**Receptor-type tyrosine-protein phosphatase mu (PTPRM) in Homo sapiens [P28827]**

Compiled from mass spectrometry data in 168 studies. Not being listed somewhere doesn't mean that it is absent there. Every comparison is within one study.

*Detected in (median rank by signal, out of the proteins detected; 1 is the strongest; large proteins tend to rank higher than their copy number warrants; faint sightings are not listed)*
- soleus muscle  #840 of 5800 (1 study)
- blood plasma  #440 of 840 (3 studies, 290 to 580)
- proximal tubular epithelial cells  #1300 of 6400 (1 study)
- ARPE-19 cells  #1500 of 8300 (1 study)
- induced hepatocytes  #1500 of 5900 (1 study)
- left ventricle myocardium  #1000 of 2700 (1 study)
- cerebrospinal fluid  #830 of 1300 (3 studies, 750 to 920)
- interventricular septum  #1700 of 5400 (1 study)
- subcutaneous adipose tissue  #1700 of 4800 (2 studies, 1300 to 2200)
- urine  #1100 of 2000 (5 studies, 560 to 1700)
- heart  #1700 of 4300 (2 studies, 1500 to 2000)
- heart left ventricle  #2000 of 5500 (3 studies, 1500 to 2200)
- skin tumor  #2200 of 6500 (1 study)
- kidney tubulointerstitium  #2400 of 6800 (1 study)
- left ventricle  #2100 of 5000 (5 studies, 2000 to 2300)
- myocardium  #2300 of 6000 (1 study)
- MRC-5 cells  #2400 of 5900 (1 study)
- right ventricle myocardium  #1600 of 2600 (1 study)
- cardiac endothelial cells  #2900 of 8400 (1 study)
- thyroid gland  #2100 of 4100 (2 studies, 1200 to 3000)
- thoracic aorta  #2700 of 6800 (1 study)
- endothelial colony forming cells  #3000 of 8300 (1 study)
- visceral adipose tissue  #1600 of 2300 (1 study)
- blood outgrowth endothelial cells  #3000 of 8300 (1 study)
- colorectal cancer organoid cells  #1800 of 3000 (1 study)
- MRC-5 cells (Homo sapiens with Simian adenovirus Y25 with Severe acute respiratory syndrome coronavirus 2)  #2700 of 5900 (1 study)
- lung endothelial cells  #3200 of 8500 (1 study)
- osteoblasts  #3000 of 7100 (1 study)
- kidney endothelial cells  #3300 of 8500 (1 study)
- A549-ACE2 cells  #2900 of 6300 (1 study)
- articular chondrocytes  #3100 of 7200 (1 study)
- temporal artery  #2400 of 4200 (1 study)
- cultured adipocytes  #2900 of 6000 (1 study)
- LM2 cells  #3300 of 7400 (1 study)
- bone marrow mesenchymal stromal cells  #2900 of 5800 (1 study)
- A549-hACE2 cells  #3100 of 6700 (1 study)
- right atrium  #2800 of 5200 (2 studies, 2700 to 2900)
- Jurkat cells  #3500 of 8300 (2 studies, 2900 to 4200)
- HFFF-TERT fibroblasts (Homo sapiens with human cytomegalovirus)  #3300 of 7300 (1 study)
- kidney tubular epithelial cells  #3700 of 9200 (1 study)
- giant cell tumor of bone cells  #3300 of 7000 (1 study)
- cerebral organoids  #3100 of 6100 (3 studies, 1900 to 3400)
- A549-hACE2 cells (Homo sapiens with Severe acute respiratory syndrome coronavirus 2)  #3300 of 6700 (1 study)
- A549-ACE2 cells (Homo sapiens with Severe acute respiratory syndrome coronavirus 2)  #3200 of 6300 (1 study)
- left atrium  #2900 of 5300 (1 study)
- Hs 578T cells  #3100 of 5800 (1 study)
- mesangial cells  #3400 of 6800 (1 study)
- occipital artery  #2700 of 4200 (1 study)
- synovial membrane  #3400 of 7000 (1 study)
- fibroblasts  #3700 of 7500 (2 studies, 3600 to 3700)
- breast  #3600 of 7300 (1 study)
- MDA-MB-231 cells  #3600 of 7000 (9 studies, middle half 3200 to 4900)
- liver endothelial cells  #4000 of 8400 (1 study)
- fibroblasts (Homo sapiens with Murine respirovirus)  #3700 of 7300 (1 study)
- HMC3 cells  #3900 of 8100 (2 studies, 3200 to 4700)
- placenta barrier model  #3600 of 7000 (1 study)
- LX-2 cells  #3700 of 7300 (2 studies, 2500 to 5000)
- gingival fibroblasts (Homo sapiens with Human alphaherpesvirus 1)  #3200 of 5200 (1 study)
- kidney cortex  #3500 of 6200 (1 study)
- synovial fibroblasts  #3500 of 6000 (1 study)
- aortic endothelial cells  #4300 of 8600 (1 study)
- kidney  #3700 of 6400 (1 study)
- A549 cells (Homo sapiens with Simian adenovirus Y25 with Severe acute respiratory syndrome coronavirus 2)  #3700 of 6400 (1 study)
- colon organoids  #4100 of 7500 (1 study)
- brain endothelial cells  #4400 of 8500 (1 study)
- bone marrow mesenchymal stem cells  #4000 of 7100 (1 study)
- cardiac organoids  #3900 of 6600 (1 study)
- kidney tubules  #3400 of 5000 (1 study)
- pericytes (Homo sapiens with Human immunodeficiency virus 1 with Severe acute respiratory syndrome coronavirus 2)  #3900 of 6500 (1 study)
- SK-MEL-28 cells  #5000 of 11000 (1 study)
- pericytes  #3900 of 6500 (1 study)
- pericytes (Homo sapiens with Severe acute respiratory syndrome coronavirus 2)  #3900 of 6500 (1 study)
- valve interstitial cells  #4300 of 7600 (1 study)
- D283 Med cells  #4900 of 9600 (1 study)
- dermal fibroblasts  #3900 of 5800 (4 studies, 3700 to 4000)
- IMR-90 cells  #4700 of 8500 (1 study)
- colon goblet cells  #4200 of 6800 (1 study)
- granulosa cells  #3900 of 5700 (1 study)
- PSN1 cells  #4900 of 8900 (1 study)
- astrocytes  #3900 of 5600 (1 study)
- OVCAR-8 cells  #4200 of 6600 (1 study)
- osteosarcoma cells  #4400 of 7100 (1 study)
- foreskin fibroblasts  #4900 of 8800 (1 study)
- Huh7 cells  #5200 of 9800 (3 studies, 5000 to 6600)
- A549 cells  #4600 of 7400 (10 studies, middle half 3900 to 5000)
- 1BR3-hTERT cells  #4600 of 7400 (1 study)
- HUVEC  #5100 of 8900 (2 studies, 3800 to 6300)
- HFFF-TERT fibroblasts (Homo sapiens with Human betaherpesvirus 5)  #4200 of 6200 (1 study)
- embryoid bodies  #5100 of 8900 (1 study)
- hepatic stellate cells  #4300 of 6400 (1 study)
- PC-3 cells  #5200 of 9000 (1 study)
- mesenchymal stem cells  #4300 of 6300 (1 study)
- SH-SY5Y cells  #5100 of 8400 (1 study)
- transplanted colon organoids  #4500 of 6700 (1 study)
- melanoma cells  #4800 of 7400 (1 study)
- head and neck squamous cell carcinoma tumor  #5400 of 9200 (1 study)
- A549 cells (Homo sapiens with Influenza A virus)  #5200 of 8600 (1 study)
- hESC-derived organoids  #4800 of 7200 (1 study)
- HT-1080 cells  #5300 of 8500 (2 studies, 4600 to 6000)
- iPSC-derived cardiomyocytes  #6000 of 11000 (1 study)
- HepG2 cells  #5200 of 8200 (3 studies, 4500 to 6300)
- prefrontal cortex  #5400 of 8500 (1 study)
- lentoid bodies  #5500 of 8700 (1 study)
- retinal pigment epithelium  #5000 of 7100 (1 study)
- embryonic stem cells  #5800 of 8900 (1 study)
- HEK293 cells  #6300 of 9900 (2 studies, 5800 to 6800)

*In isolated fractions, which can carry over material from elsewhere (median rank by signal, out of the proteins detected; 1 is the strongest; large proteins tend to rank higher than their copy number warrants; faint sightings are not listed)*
- HFFF-TERT fibroblasts, cell surface  #64 of 1900 (2 studies, 55 to 72)
- pancreatic stellate cells, cell surface  #100 of 1800 (1 study)
- N/TERT keratinocytes, cell surface  #370 of 2800 (1 study)
- PANC-1 cells, cell surface  #260 of 1400 (1 study)
- MCF-12F cells, mitochondria  #360 of 2100 (1 study)
- OVCAR-8 cells, cell surface  #300 of 1300 (1 study)
- blood plasma, depleted of abundant proteins  #430 of 2200 (3 studies, 160 to 520)
- PANC-1 cells, culture medium  #320 of 1200 (1 study)
- hippocampus, lysis buffer extract  #700 of 4300 (1 study)
- metastatic melanoma tissue, extracellular vesicles  #890 of 6000 (1 study)
- MDA-MB-231 cells, culture medium  #700 of 3000 (1 study)
- T47D cells, mitochondria  #610 of 2100 (1 study)
- A549 cells, early endosomes (Homo sapiens with Influenza A virus)  #1900 of 7400 (1 study)

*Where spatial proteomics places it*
- plasma membrane  SGBS adipocytes, A549 cells

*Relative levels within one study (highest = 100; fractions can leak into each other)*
- prostate cancer cell lines 100, biliary tract cancer cell lines 74, urinary tract cancer cells 67, ovary cancer cell lines 66, down to stomach cancer cell lines 17
- SUM149PT cells 100, BT-20 cells 55, CAL-51 cells 43, MDA-MB-157 cells 42, down to T47D cells 19
- REH cells cell surface 100
- fractions of MDA-MB-231 cells: blebbisomes 100, motile vesicles 87, small extracellular vesicles 85, large extracellular vesicles 42

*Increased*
- 6 Gy irradiation (48 h) vs untreated, in PBRM1 knockout cells, in human 1BR3-hTERT immortalized fibroblasts: 1.5x (n=2)
- dexamethasone (1 µM, 48 h) vs untreated, in human A549 lung adenocarcinoma cells: 2.9x (n=4)
- osteogenic induction for 14 days vs growth medium (day 0), mock control cells, in human ASC/TERT1 adipose-derived mesenchymal stem cells carrying an empty vector: 3.3x (n=3)
- osteogenic induction for 14 days vs growth medium (day 0), control shRNA cells, in human ASC/TERT1 adipose-derived mesenchymal stem cells carrying a control shRNA vector: 2x (n=3)
- SARS-CoV-2 infection (24 h) vs mock, in human Calu-3 cells: 1.3x (n=3)
- embryoid body differentiation vs undifferentiated stem cells, in embryoid bodies differentiated from human H9 embryonic stem cells vs human H9 embryonic stem cells: 1.6x (n=3)
- embryoid body differentiation vs undifferentiated stem cells, in embryoid bodies differentiated from human HS980 embryonic stem cells vs human HS980 embryonic stem cells: 1.4x (n=3)
- PNPLA3-I148M vs wild-type PNPLA3, in human Hep3B hepatoma cells with endogenous PNPLA3 (HiBiT-tagged): 1.4x (n=8)
- RSL3 vs vehicle (DMSO), in human HT-1080 fibrosarcoma cells: 1.3x (n=3)
- replicative senescent vs proliferative, in NP-40-insoluble fraction of human IMR90 lung fibroblasts: 1.5x (n=4)
- replicative senescent vs proliferative, both ATP-supplemented, in NP-40-insoluble fraction of human IMR90 lung fibroblasts: 1.5x (n=4)
- replicative senescent vs proliferative, in NP-40-soluble fraction of human IMR90 lung fibroblasts: 1.7x (n=4)
- replicative senescent vs proliferative, both ATP-supplemented, in NP-40-soluble fraction of human IMR90 lung fibroblasts: 2.1x (n=4)
- replicative senescent vs proliferative, in total lysate of human IMR90 lung fibroblasts: 1.8x (n=4)
- serum starvation (0.01% FBS, 1 day) vs complete medium, in proliferative early-passage human IMR90 lung fibroblasts: 2x (n=3)
- replicative senescence vs proliferative cells, in human IMR90 lung fibroblasts: 1.5x (n=4)
- replicative senescence vs proliferative, in human IMR90 lung fibroblasts: 1.6x (n=4)
- replicative senescence vs proliferative, both treated with 8 uM Bortezomib for 4 h, in human IMR90 lung fibroblasts: 1.5x (n=4)
- induced hepatocytes vs iPSCs, both control, in induced hepatocytes differentiated from human iPSCs in culture vs human induced pluripotent stem cells: quantified only in iHep control (n=5)
- pro-fibrotic conditions (no bFGF, higher seeding density) vs control (bFGF), in decellularized extracellular matrix deposited by iPSC-derived cardiac fibroblasts: 2.7x (n=3)
- day 60 vs day 5 of maturation, cTnC D65A mutant, in human iPSC-derived cardiomyocytes: 5.2x (n=3)
- day 4 of differentiation vs day 0 iPSCs, in human Ff-I01 iPSCs differentiated into hepatocyte-like cells in 2D culture: 2.8x (n=2)
- day 7 of differentiation vs day 0 iPSCs, in human Ff-I01 iPSCs differentiated into hepatocyte-like cells in 2D culture: 3.6x (n=3)
- day 9 of differentiation vs day 0 iPSCs, in human Ff-I01 iPSCs differentiated into hepatocyte-like cells in 2D culture: 4.7x (n=3)
- day 11 of differentiation vs day 0 iPSCs, in human Ff-I01 iPSCs differentiated into hepatocyte-like cells in 2D culture: 5.4x (n=3); this study has 3 more such comparisons
- 10 nM R1881 vs ethanol vehicle, in human LNCaP cells grown in charcoal-stripped serum medium: quantified only in R1881 (n=3)
- palbociclib (7 days) vs DMSO, in serum-containing medium, in human MDA-MB-231 breast cancer cells: 2x (n=2)
- palbociclib (7 days) vs DMSO, serum-free medium for the last 24 h, in human MDA-MB-231 breast cancer cells: 1.5x (n=3)
- RMC-7977 (168 h) vs DMSO, in human PANC-1 pancreatic cancer cells: 2.2x (n=3)
- chloroquine vs untreated, in small extracellular vesicles from human triple-negative breast cancer cells: 1.3x (n=3)
- 1 nM R1881 for 28 h vs DMSO, in human VCaP prostate cancer cells after 2 days in hormone-deprived medium: quantified only in R1881 28 h (n=3)

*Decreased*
- influenza A virus infection (18 h) vs mock, in human A549 cells: 1.8x (n=3)
- adrenocortical tumour vs normal adrenal tissue, in adrenal gland tissue from children: 1.9x (n=32)
- SARS-CoV-2 infection vs mock, in primary human brain astrocytes cultured from healthy cortical tissue: 1.6x (n=3)
- HIV-1 and SARS-CoV-2 co-infection vs mock, in primary human brain astrocytes cultured from healthy cortical tissue: 1.6x (n=3)
- triple-negative breast tumor vs matched adjacent non-tumor tissue, in surgically resected breast tissue from patients with triple-negative breast cancer: 2.5x (n=9)
- 30 days of differentiation vs undifferentiated stem cells, in human neocortex-derived neuroepithelial stem cell cultures: 2.9x (n=3)
- 90 days of differentiation vs undifferentiated stem cells, in human neocortex-derived neuroepithelial stem cell cultures: 3.3x (n=3)
- 120 days of differentiation vs undifferentiated stem cells, in human neocortex-derived neuroepithelial stem cell cultures: 2.2x (n=2)
- invasive carcinoma vs FOXJ1-negative epithelium, in laser-microdissected epithelial cells from human fallopian tube lesions and high-grade serous carcinoma: 1.7x (n=6)
- hypoxia (1% O2, 1 week) vs normoxia (21% O2), in human HEK293 wild-type cells: 1.8x (n=3)
- HCMV infection (72 h) vs mock, in ZAP knockout cells, in human HFF-1 foreskin fibroblasts: 2.4x (n=4)
- vaccinia virus 12 h vs 18 h mock, in human HFFF-TERT fibroblasts: 1.3x (n=3)
- vaccinia virus 18 h vs 18 h mock, in human HFFF-TERT fibroblasts: 1.4x (n=3)
- vaccinia virus infection (18 h) vs mock, in human HFFF-TERT fibroblasts, cell-surface glycoprotein enrichment: 1.8x (n=2)
- MERS-CoV infection (24 h) vs mock, in human Huh7 hepatoma cells: 1.7x (n=3)
- iPSC 201B7 vs parental dermal fibroblasts, in human induced pluripotent stem cells 201B7 vs human dermal fibroblasts HDF1388 in culture: quantified only in Fibroblasts (n=3)
- erdafitinib-resistant vs parental, in human JMSU1 bladder cancer cells: 3.4x (n=3)
- large cell carcinoma vs adenocarcinoma, in early-stage non-small cell lung cancer tumours: 1.4x (n=22)
- signet ring carcinoma cells vs non-cancerous epithelial cells, in laser-microdissected cells from formalin-fixed prostate tissue of a patient with signet ring cell carcinoma: 4.8x (n=3)
- 12 h after enzymatic dissociation vs undissociated monolayer, in human induced pluripotent stem cell-derived retinal pigment epithelium monolayers: 1.5x (n=3)
- 48 h after enzymatic dissociation vs undissociated monolayer, in human induced pluripotent stem cell-derived retinal pigment epithelium monolayers: 1.3x (n=3)
- 10 µM TBBPA vs DMSO (8 days), in in vitro differentiated human SGBS adipocytes: 1.5x (n=4)
- recipients 4 weeks after transplantation vs donors before transplantation, in urine of people in living kidney transplantation: 3.6x (n=23)

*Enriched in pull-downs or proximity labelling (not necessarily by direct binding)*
- HA-SARS-CoV-2 ORF3 pull-down vs control pull-down, in anti-HA pull-downs from human A549 cells expressing HA-tagged viral proteins: 4.9x (n=4)
- EPHB6-BirA*-FLAG pull-down vs YFP-BirA*-FLAG control, in streptavidin pull-downs from human Flp-In T-REx HEK293 cells expressing BirA* fusion proteins, treated with tetracycline and biotin: quantified only in EPHB6 bait (n=3)
- EPHA2-BirA*-FLAG BioID vs YFP-BirA*-FLAG control, in streptavidin pull-downs from human HEK293 T-REx cells expressing BirA*-FLAG fusions, induced with tetracycline and treated with biotin: quantified only in EPHA2 BioID (n=3)
- TLR7 probe vs IgG control, in streptavidin pull-downs of cell-surface proximity-labelled human MEL562 melanoma cells: 6.1x (n=3)

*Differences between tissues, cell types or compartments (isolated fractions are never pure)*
- FOXJ1-positive vs FOXJ1-negative epithelium, in laser-microdissected epithelial cells from human fallopian tube lesions and high-grade serous carcinoma: 1.8x lower (n=25)
- foreskin fibroblasts vs HS980 embryonic stem cells, in Homo sapiens: 1.6x higher (n=3)
- visceral vs subcutaneous adipose tissue, in Homo sapiens: 1.6x lower (n=32)

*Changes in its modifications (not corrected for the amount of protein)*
- S790 phosphorylation (P28827): 10% serum (10 min) vs untreated, in human cardiac myocytes (HCM) in culture: 2.4x lower (n=4)
- S820 phosphorylation (P28827): cisplatin for 24 h vs untreated, V5-CT45 cells, in human OVCAR5 ovarian cancer cells: 2.4x higher (n=4)
- S821 phosphorylation (P28827): cisplatin for 24 h vs untreated, V5-CT45 cells, in human OVCAR5 ovarian cancer cells: 2x higher (n=4)
- S821 phosphorylation (P28827): DYRK1A(WT)-SFB overexpression vs parental, in human RPE-1 retinal pigment epithelial cells: 1.7x higher (n=4)
- S821 phosphorylation (P28827): kinase-dead DYRK1A(K188R)-SFB vs wild-type DYRK1A-SFB overexpression, in human RPE-1 retinal pigment epithelial cells: 1.4x lower (n=4)
- S824 phosphorylation (P28827): cisplatin for 24 h vs untreated, V5-CT45 cells, in human OVCAR5 ovarian cancer cells: 2.3x higher (n=4)
- S824 phosphorylation (P28827): DYRK1A(WT)-SFB overexpression vs parental, in human RPE-1 retinal pigment epithelial cells: 1.8x higher (n=4)
- S824 phosphorylation (P28827): kinase-dead DYRK1A(K188R)-SFB vs wild-type DYRK1A-SFB overexpression, in human RPE-1 retinal pigment epithelial cells: 1.5x lower (n=4)
- T873 phosphorylation (P28827): differentiated adipocytes (solvent) vs preadipocytes, in differentiated human SGBS adipocytes at day 12 vs human SGBS preadipocytes: quantified only in solvent (n=4)